== Sus scrofa RUVBL1 (RuvB-like helicase) [F1SPF6] ==

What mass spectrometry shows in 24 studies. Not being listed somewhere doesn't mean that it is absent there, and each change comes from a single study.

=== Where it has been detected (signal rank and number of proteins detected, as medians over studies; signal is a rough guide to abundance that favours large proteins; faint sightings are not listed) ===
  pancreatic ductal organoids; #340 of 8300 (1 study)
  pituitary gland; #420 of 6400 (1 study)
  endometrium; #400 of 5100 (1 study)
  lung; #480 of 4200 (2 studies, 450 to 500)
  IPEC-J2 cells; #350 of 2000 (1 study)
  granulosa cells; #450 of 3100 (1 study)
  airway leukocytes; #450 of 2400 (1 study)
  IPEC-J2 cells (Sus scrofa with Salmonella enterica); #420 of 2100 (1 study)
  pancreas; #760 of 6500 (2 studies, 730 to 790)
  longissimus dorsi muscle; #800 of 5100 (1 study)
  distal colon; #640 of 3200 (1 study)
  jejunum; #670 of 3500 (1 study)
  ileum; #670 of 3300 (1 study)
  anterior pituitary cells; #950 of 6400 (1 study)
  artery; #560 of 2100 (1 study)
  stomach pylorus; #760 of 3000 (1 study)
  lung upper lobe; #750 of 2900 (1 study)
  lung lower lobe; #790 of 3200 (1 study)
  cerebral cortex; #980 of 4600 (1 study)
  peripheral blood mononuclear cells; #780 of 2800 (1 study)
  duodenum; #880 of 3500 (1 study)
  lung; #1000 of 4600 (1 study)
  stomach fundus; #770 of 2400 (1 study)
  caudate nucleus; #1100 of 5100 (1 study)
  proximal colon; #950 of 3500 (1 study)
  kidney; #1000 of 3300 (1 study)
  liver; #1400 of 5600 (1 study)
  cecum; #1300 of 3500 (1 study)
  skeletal muscle; #1200 of 3000 (1 study)
  breast; #1000 of 2200 (1 study)
  oocytes; #940 of 1700 (1 study)
  heart left ventricle; #1600 of 3500 (1 study)
  heart; #1400 of 2400 (1 study)
  left atrium; #2500 of 5200 (1 study)
  right atrium; #2600 of 5200 (1 study)
  right ventricle; #3100 of 5000 (1 study)
  left ventricle; #3200 of 5000 (1 study)

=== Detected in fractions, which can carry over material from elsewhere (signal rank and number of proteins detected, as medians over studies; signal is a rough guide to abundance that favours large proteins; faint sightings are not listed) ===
  artery, decellularized extracellular matrix; #700 of 2400 (1 study)

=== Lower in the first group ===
  longissimus dorsi muscle of large-body Lijiang pigs; 6 months vs 0 months old, large-body Lijiang pigs: 1.8× (n=3)